## Homo sapiens Beta-1,4-galactosyltransferase 1 (B4GALT1) [P15291] (entries 1 to 283 of 566)

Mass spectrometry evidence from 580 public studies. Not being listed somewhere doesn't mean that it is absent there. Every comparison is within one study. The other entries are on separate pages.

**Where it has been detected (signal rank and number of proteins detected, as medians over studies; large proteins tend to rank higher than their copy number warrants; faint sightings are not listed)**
• breast milk: no. 52 of 460 (1 study)
• amniotic fluid cells: no. 230 of 1800 (3 studies, 170 to 1800)
• seminal plasma: no. 180 of 780 (1 study)
• semen: no. 250 of 1300 (2 studies, 210 to 290)
• H441 cells: no. 840 of 7600 (3 studies, 800 to 2100)
• thyroid: no. 480 of 2200 (1 study)
• aqueous humor: no. 350 of 1100 (3 studies, 300 to 470)
• induced hepatocytes: no. 890 of 5900 (1 study)
• MDA-MB-415 cells: no. 870 of 4000 (1 study)
• urine: no. 580 of 1700 (8 studies, middle half 500 to 660)
• vitreous humor: no. 330 of 560 (3 studies, 240 to 330)
• sweat: no. 430 of 920 (2 studies, 420 to 430)
• bile duct: no. 960 of 4600 (1 study)
• uterine fluid: no. 760 of 2400 (1 study)
• NCI-H292 cells: no. 740 of 2000 (1 study)
• cerebrospinal fluid: no. 580 of 1100 (10 studies, middle half 480 to 650)
• RT-112 cells: no. 910 of 2600 (1 study)
• thyroid gland: no. 1200 of 4100 (2 studies, 840 to 1500)
• HBLAK cells: no. 940 of 2400 (1 study)
• hepatic stellate cells: no. 1500 of 6400 (1 study)
• surgical drain fluid: no. 820 of 1700 (1 study)
• KYSE-270 cells: no. 1900 of 8300 (1 study)
• N/TERT-1 keratinocytes: no. 1800 of 6900 (1 study)
• follicular fluid: no. 660 of 980 (1 study)
• gastric tumor tissue: no. 820 of 1500 (1 study)
• breast tumor: no. 1400 of 4600 (3 studies, 1200 to 2800)
• tear fluid and conjunctival cells: no. 720 of 1100 (1 study)
• iPSC-derived endothelial cells: no. 1800 of 6700 (1 study)
• NCI-H660 cells: no. 2100 of 9500 (1 study)
• blood plasma: no. 700 of 1000 (3 studies, 540 to 700)
• tear fluid: no. 1100 of 2700 (6 studies, 200 to 1500)
• myotubes: no. 1500 of 4800 (1 study)
• VM-Cub-1 cells: no. 1100 of 2400 (1 study)
• drain fluid: no. 740 of 1100 (1 study)
• PEO1 cells: no. 1800 of 6300 (1 study)
• skin mast cells: no. 1200 of 2900 (1 study)
• ovarian carcinoma: no. 1500 of 4400 (1 study)
• carotid atherosclerotic plaque: no. 1500 of 4400 (1 study)
• AGS cells: no. 1700 of 5300 (3 studies, 1500 to 2700)
• patient-derived tumoroids: no. 1900 of 6600 (1 study)
• cultured breast cell line: no. 2000 of 6900 (1 study)
• H4 neuroglioma cells: no. 1400 of 3500 (1 study)
• bronchoalveolar lavage fluid: no. 1000 of 1900 (4 studies, 540 to 1400)
• prostate cancer organoids: no. 2000 of 7100 (1 study)
• 1411H cells: no. 1100 of 2100 (1 study)
• OECM-1 cells: no. 2000 of 6700 (1 study)
• glioblastoma primary cells: no. 1300 of 3200 (1 study)
• prostate tumor orthograft (Homo sapiens with Mus musculus): no. 1300 of 3100 (1 study)
• limbal epithelial stem cells: no. 1600 of 4100 (1 study)
• luminal progenitor cells: no. 1900 of 5800 (1 study)
• colon goblet cells: no. 2000 of 6800 (1 study)
• hepatic progenitor cells: no. 1400 of 3400 (1 study)
• vertebra bone marrow: no. 1800 of 5400 (1 study)
• proximal tubular epithelial cells: no. 2000 of 6400 (1 study)
• pancreatic β-like cell spheroids: no. 1200 of 2400 (1 study)
• BT-20 cells: no. 1900 of 6000 (2 studies, 1000 to 2800)
• cardiac fibroblasts: no. 1600 of 3900 (1 study)
• Calu-3 cells (Homo sapiens with Severe acute respiratory syndrome coronavirus 2): no. 2200 of 7400 (3 studies, 2000 to 4100)
• Capan-2 cells: no. 1800 of 4900 (1 study)
• colorectal tumor: no. 2300 of 8000 (2 studies, 1800 to 2800)
• LM3 cells: no. 1900 of 5300 (1 study)
• BeWo b30 cells: no. 1600 of 4000 (1 study)
• seminal vesicle: no. 1100 of 1800 (1 study)
• intestinal organoid monolayers (Homo sapiens with microbial community): no. 2100 of 6300 (1 study)
• pancreatic stellate cells: no. 1700 of 4200 (1 study)
• pancreatic cancer cells: no. 1700 of 4000 (1 study)
• SCaBER cells: no. 2000 of 5400 (1 study)
• EGI-1 cells: no. 2100 of 5800 (1 study)
• tumor pericytes: no. 2100 of 5600 (1 study)
• sputum: no. 1300 of 1900 (2 studies, 1100 to 1400)
• OVCAR-3 cells: no. 2700 of 8700 (2 studies, 2300 to 3000)
• dermal fibroblasts: no. 2200 of 5800 (6 studies, 1300 to 2800)
• sonicate fluid: no. 1500 of 2700 (1 study)
• HPAC cells: no. 2300 of 6100 (1 study)
• A549 cells (Homo sapiens with Human adenovirus C serotype 5): no. 2200 of 5600 (1 study)
• hTERT-BJ-5ta fibroblasts: no. 1400 of 2300 (1 study)
• IGROV1 cells: no. 2100 of 5200 (1 study)
• LNCaP cells: no. 2400 of 6300 (5 studies, 2300 to 3700)
• prostate cancer cells: no. 2700 of 8400 (2 studies, 2400 to 3100)
• sperm: no. 1900 of 4000 (5 studies, 830 to 4100)
• MelJuSo cells: no. 2500 of 6700 (1 study)
• HPNE cells: no. 2100 of 4900 (1 study)
• A549 cells: no. 2500 of 6500 (22 studies, middle half 1800 to 3300)
• pelvis bone marrow: no. 2300 of 5500 (1 study)
• KM12 cells: no. 2500 of 6700 (1 study)
• DU145 cells: no. 2400 of 6200 (2 studies, 2300 to 2500)
• liver endothelial cells: no. 2800 of 8400 (1 study)
• adipose-derived stem cells: no. 1700 of 3100 (1 study)
• OV231 cells: no. 2600 of 7200 (1 study)
• intestinal epithelial cell monolayers: no. 2300 of 5500 (1 study)
• BJ fibroblasts: no. 1500 of 2500 (1 study)
• placenta barrier model: no. 2600 of 7000 (1 study)
• MKN45 cells: no. 1500 of 2400 (1 study)
• jejunal enteroids: no. 2600 of 6700 (1 study)
• A549 cells (Homo sapiens with Severe acute respiratory syndrome coronavirus 2): no. 2000 of 4100 (4 studies, 1800 to 3100)
• SNU-387 cells: no. 2500 of 6300 (2 studies, 1800 to 3200)
• SW1710 cells: no. 1600 of 2500 (1 study)
• renal proximal tubular epithelial cells (Homo sapiens with BK polyomavirus): no. 2700 of 7500 (1 study)
• NUGC-4 cells: no. 1500 of 2300 (1 study)
• DLD-1 cells: no. 2800 of 7800 (4 studies, 1600 to 3800)
• urothelial tumor cells: no. 1900 of 3700 (1 study)
• SaOS-2 cells: no. 2700 of 7000 (1 study)
• HCC1937 cells: no. 2000 of 4100 (1 study)
• liver metastasis: no. 2700 of 7000 (1 study)
• bladder cancer cell lines: no. 2200 of 4900 (1 study)
• aortic endothelial cells: no. 3000 of 8600 (1 study)
• esophagus: no. 2500 of 5900 (2 studies, 1800 to 3100)
• NB4 cells: no. 2000 of 3800 (1 study)
• liver: no. 2400 of 5600 (5 studies, 1100 to 4000)
• GP2d cells: no. 2700 of 6700 (1 study)
• blood outgrowth endothelial cells: no. 3000 of 8300 (1 study)
• bone marrow mesenchymal stem cells: no. 2400 of 5500 (2 studies, 1900 to 3000)
• skin fibroblasts: no. 2200 of 4400 (3 studies, 1800 to 2300)
• renal proximal tubular epithelial cells: no. 2900 of 7500 (1 study)
• BT-474 cells: no. 3000 of 8000 (2 studies, 2200 to 3800)
• granulosa cells: no. 2300 of 4600 (3 studies, 1500 to 2300)
• NIH:OVCAR-3 cells: no. 2300 of 4900 (1 study)
• ACH-3P cells: no. 1700 of 2600 (1 study)
• cholangiocytes: no. 2900 of 7500 (1 study)
• RCC4 cells: no. 2700 of 6300 (1 study)
• blood neutrophils: no. 2100 of 4000 (6 studies, 560 to 2700)
• fibroblasts: no. 2600 of 6000 (4 studies, 2300 to 5100)
• bone marrow mesenchymal progenitor cells: no. 2000 of 3500 (1 study)
• gastric cancer cell lines: no. 2900 of 7500 (1 study)
• hepatocyte-like cells: no. 1900 of 3300 (1 study)
• brain endothelial cells: no. 3100 of 8500 (1 study)
• lung endothelial cells: no. 3100 of 8500 (1 study)
• HT-29 cells: no. 3200 of 9100 (3 studies, 2400 to 4000)
• SU.86.86 cells: no. 3000 of 7900 (1 study)
• A-498 cells: no. 2900 of 7400 (1 study)
• IMR-90 cells: no. 2900 of 7500 (1 study)
• liver sinusoidal endothelial cells: no. 2800 of 6800 (1 study)
• Calu-3 cells: no. 3000 of 7400 (2 studies, 2200 to 3700)
• pelvis: no. 2500 of 5400 (1 study)
• HT-1080 cells: no. 3200 of 8500 (2 studies, 2400 to 3900)
• jejunal enterocytes: no. 2700 of 6200 (1 study)
• monocyte-derived macrophages: no. 2600 of 5700 (6 studies, 2300 to 3800)
• 3D bone model: no. 2000 of 3300 (1 study)
• Ramos cells: no. 2800 of 6700 (2 studies, 1300 to 4400)
• placenta: no. 1700 of 2500 (1 study)
• MCF10A cells: no. 3000 of 7300 (4 studies, 1800 to 4100)
• HepG2 cells: no. 2900 of 7200 (15 studies, middle half 2500 to 3400)
• myoblasts (Homo sapiens with Zika virus): no. 2000 of 3300 (1 study)
• rectal cancer: no. 2200 of 4000 (1 study)
• coronary artery smooth muscle cells: no. 2100 of 3600 (2 studies, 1900 to 2300)
• myoblasts: no. 2000 of 3400 (1 study)
• enteroids: no. 2800 of 6300 (1 study)
• kidney endothelial cells: no. 3200 of 8500 (1 study)
• colon: no. 2700 of 5800 (2 studies, 2400 to 2900)
• SCC-25 cells: no. 2000 of 3300 (1 study)
• CD4+ T cells: no. 3100 of 7700 (1 study)
• placental villi (Homo sapiens with Zika virus): no. 2000 of 3200 (1 study)
• osteoblasts: no. 3000 of 7100 (1 study)
• CuFi-5 cells: no. 2200 of 3700 (1 study)
• urothelial tumoroids: no. 2200 of 3800 (1 study)
• pancreas: no. 2800 of 6200 (1 study)
• keratinocytes: no. 2200 of 3700 (2 studies, 2100 to 2300)
• HFF cells infected with parasites (Toxoplasma gondii with Homo sapiens): no. 2300 of 4000 (1 study)
• UM-UC-3 cells: no. 2000 of 3100 (1 study)
• CaOV3 cells: no. 2600 of 5000 (1 study)
• HUVEC: no. 3200 of 7500 (4 studies, 2400 to 4000)
• cardiac endothelial cells: no. 3400 of 8400 (1 study)
• iPSC-derived macrophages: no. 2700 of 5300 (3 studies, 1900 to 3900)
• RERF-LC-KJ cells: no. 2100 of 3300 (1 study)
• iPSC-derived microglia: no. 2600 of 5000 (2 studies, 1800 to 3400)
• lung adenocarcinoma cells: no. 3100 of 7100 (2 studies, 2800 to 3500)
• trophoblast stem cells: no. 2700 of 5200 (2 studies, 2600 to 2800)
• skin organoid epidermis: no. 3200 of 7100 (1 study)
• valve interstitial cells: no. 3300 of 7600 (1 study)
• DKFZ-BT66 cells: no. 2900 of 5700 (1 study)
• HCT-15 cells: no. 2900 of 5900 (2 studies, 2800 to 3100)
• hTERT RPE-1 cells: no. 3400 of 7800 (2 studies, 2800 to 4000)
• A549 cells (Homo sapiens with Influenza A virus): no. 3500 of 8600 (3 studies, 2000 to 5300)
• MDA-MB-231 cells: no. 3100 of 6400 (13 studies, middle half 2300 to 4100)
• AsPC-1 cells: no. 3200 of 6700 (1 study)
• cervical squamous cell carcinoma cells: no. 3100 of 6300 (1 study)
• LM2 cells: no. 3300 of 7400 (1 study)
• lung: no. 3800 of 9800 (2 studies, 2600 to 5000)
• vertebra: no. 2900 of 5700 (1 study)
• EBC-1 cells: no. 3300 of 7100 (1 study)
• Caco-2 cells (Homo sapiens with Severe acute respiratory syndrome coronavirus 2): no. 2800 of 5200 (3 studies, 2700 to 3700)
• choroid plexus organoids: no. 3100 of 6300 (1 study)
• MCF7 and T47D cells: no. 3400 of 7400 (1 study)
• pancreatic tumor epithelium: no. 2200 of 3200 (1 study)
• BT-549 cells: no. 3000 of 5900 (4 studies, 1700 to 3800)
• JHOC-5 cells: no. 3300 of 6900 (2 studies, 3200 to 3300)
• OVSAHO cells: no. 2800 of 5000 (1 study)
• jejunal mucosa: no. 3200 of 6400 (1 study)
• hepatocytes: no. 2900 of 5200 (2 studies, 2400 to 3300)
• MV4-11 cells: no. 3600 of 8100 (2 studies, 2900 to 4200)
• Huh7 cells: no. 3400 of 7500 (8 studies, middle half 2500 to 4100)
• stem cell-derived cardiomyocyte aggregates: no. 2500 of 4000 (1 study)
• neutrophils: no. 2800 of 5000 (1 study)
• trophectoderm-like cells: no. 3700 of 8600 (1 study)
• ERα-CALUX cells: no. 2800 of 4700 (1 study)
• pancreatic duct-like organoids: no. 2900 of 5200 (2 studies, 1800 to 3900)
• MCF7 cells: no. 3300 of 6900 (12 studies, middle half 2400 to 4000)
• CD8+ CAR-T cells: no. 3200 of 6400 (1 study)
• low-grade serous ovarian cancer cells: no. 2300 of 3400 (1 study)
• skull bone marrow: no. 2700 of 4300 (1 study)
• Merkel cell carcinoma xenograft tumor (Homo sapiens with Mus musculus): no. 4200 of 11000 (1 study)
• ovarian tumor: no. 3500 of 7300 (3 studies, 2500 to 4000)
• astrocytes: no. 2800 of 4800 (2 studies, 2700 to 2900)
• KM12C cells: no. 3300 of 6800 (1 study)
• T47D cells: no. 3100 of 5700 (4 studies, 1900 to 4300)
• astrocytes (Homo sapiens with Human immunodeficiency virus 1 with Severe acute respiratory syndrome coronavirus 2): no. 3100 of 5600 (1 study)
• liver spheroids: no. 3200 of 5900 (1 study)
• A549-hACE2 cells (Homo sapiens with Severe acute respiratory syndrome coronavirus 2): no. 3400 of 6700 (1 study)
• organotypic epidermis: no. 3400 of 6700 (1 study)
• astrocytes (Homo sapiens with Severe acute respiratory syndrome coronavirus 2): no. 3100 of 5600 (1 study)
• 22Rv1 cells: no. 2900 of 5100 (3 studies, 2900 to 3300)
• aortic valve: no. 2500 of 3800 (1 study)
• HFF-1 cells (Homo sapiens with Human betaherpesvirus 5): no. 2900 of 5100 (1 study)
• SW1463 cells: no. 3800 of 8600 (1 study)
• KM12SM cells: no. 3400 of 6700 (1 study)
• bone marrow plasma cells: no. 2600 of 3900 (1 study)
• A549-hACE2 cells: no. 3400 of 6700 (1 study)
• colon organoids: no. 3600 of 7500 (1 study)
• RPE1 cells: no. 3000 of 5100 (2 studies, 2600 to 3300)
• lung tumor: no. 3400 of 6600 (3 studies, 2700 to 3800)
• D283 Med cells: no. 4100 of 9600 (1 study)
• umbilical vein endothelial cells: no. 3200 of 5900 (3 studies, 3100 to 3600)
• KMS-34 cells: no. 2900 of 4700 (1 study)
• ES-2 cells: no. 2900 of 4800 (1 study)
• endothelial cells: no. 2800 of 4300 (1 study)
• Caco-2 cells: no. 3300 of 5900 (2 studies, 2800 to 3800)
• glioblastoma cells: no. 4000 of 8700 (2 studies, 3800 to 4100)
• A549 cells (Homo sapiens with Influenza B virus): no. 3100 of 5300 (1 study)
• pericytes: no. 3400 of 6500 (1 study)
• U251 cells: no. 3500 of 6600 (2 studies, 3400 to 3600)
• THP-1 macrophages: no. 3200 of 5500 (5 studies, 2900 to 4900)
• SK-BR-3 cells: no. 3200 of 5600 (1 study)
• Huh7 cells (Homo sapiens with Severe acute respiratory syndrome coronavirus 2): no. 3700 of 7600 (1 study)
• macrophages: no. 2700 of 3900 (1 study)
• iPSC-derived astrocytes: no. 3500 of 6800 (3 studies, 2900 to 4000)
• pericytes (Homo sapiens with Human immunodeficiency virus 1 with Severe acute respiratory syndrome coronavirus 2): no. 3500 of 6500 (1 study)
• U2OS cells: no. 3800 of 7800 (6 studies, 2600 to 5200)
• mesenchymal stem cells: no. 3000 of 4800 (4 studies, 1700 to 4000)
• bone marrow mesenchymal stromal cells: no. 3000 of 4800 (2 studies, 2500 to 3500)
• occipital artery: no. 2800 of 4200 (1 study)
• bronchial epithelial cells (Homo sapiens with Severe acute respiratory syndrome-related coronavirus): no. 3200 of 5400 (1 study)
• urothelial cells: no. 3800 of 7500 (1 study)
• iPSC-derived cardiomyocytes: no. 4100 of 8600 (2 studies, 3600 to 4600)
• pancreatic tumor: no. 4000 of 8200 (2 studies, 3500 to 4500)
• HFF-1 cells: no. 3700 of 7200 (2 studies, 3200 to 4300)
• bronchial epithelial cells (Homo sapiens with Severe acute respiratory syndrome coronavirus 2): no. 3200 of 5400 (1 study)
• HEK293T cells: no. 4100 of 8700 (4 studies, 3000 to 5500)
• tumor: no. 3500 of 6200 (1 study)
• coronary artery endothelial cells: no. 3100 of 4800 (2 studies, 2900 to 3300)
• pericytes (Homo sapiens with Severe acute respiratory syndrome coronavirus 2): no. 3600 of 6500 (1 study)
• urothelial cells (Homo sapiens with BK polyomavirus): no. 3900 of 7500 (1 study)
• transplanted colon organoids: no. 3100 of 4700 (1 study)
• kidney tubular epithelial cells: no. 4300 of 9200 (1 study)
• SK-OV-3 cells: no. 3200 of 4900 (1 study)
• Huh7 cells (Homo sapiens with MERS coronavirus): no. 3700 of 6900 (1 study)
• ARPE-19 cells: no. 3700 of 6600 (2 studies, 2700 to 4700)
• MM.1S cells: no. 3700 of 6800 (3 studies, 3100 to 5500)
• A549-ACE2 cells (Homo sapiens with Severe acute respiratory syndrome-related coronavirus): no. 3400 of 5700 (1 study)
• SUM159PT cells: no. 3300 of 5400 (2 studies, 2900 to 3800)
• peripheral blood mononuclear cells: no. 3500 of 5900 (3 studies, 2600 to 3600)
• synovial fibroblasts: no. 3500 of 6000 (1 study)
• bronchial epithelial cells: no. 3400 of 5500 (1 study)
• pleura: no. 3500 of 5500 (1 study)
• H4 cells: no. 3300 of 5100 (1 study)
• head and neck squamous cell carcinoma tumor: no. 4500 of 9200 (1 study)
• HMy2.C1R cells: no. 4100 of 7700 (1 study)
• breast: no. 3600 of 5900 (1 study)
• A2780 cells: no. 3300 of 4900 (1 study)
• A431 cells: no. 4300 of 8000 (2 studies, 4100 to 4400)
• NCI-H2030 cells: no. 3800 of 6200 (1 study)
• A549-ACE2 cells: no. 3700 of 6000 (2 studies, 3500 to 4000)
• cultured cancer cells: no. 4400 of 8300 (1 study)
• NCI-H1975 cells: no. 4300 of 7900 (1 study)
• midbrain organoids: no. 3800 of 6300 (1 study)
• A549 cells (Homo sapiens with Simian adenovirus Y25 with Severe acute respiratory syndrome coronavirus 2): no. 3900 of 6400 (1 study)
• exocrine pancreas parenchyma: no. 3700 of 5900 (1 study)
• NCI-H1568 cells: no. 4100 of 7200 (1 study)
• cultured adipocytes: no. 3800 of 6000 (1 study)
• A549-ACE2 cells (Homo sapiens with Severe acute respiratory syndrome coronavirus 2): no. 3800 of 6000 (2 studies, 3500 to 4100)
• 1BR3-hTERT cells: no. 4200 of 7400 (1 study)
• skull: no. 3500 of 5100 (1 study)
• PC-3 cells: no. 3900 of 6500 (2 studies, 2300 to 5600)
• BLM cells: no. 4300 of 7700 (1 study)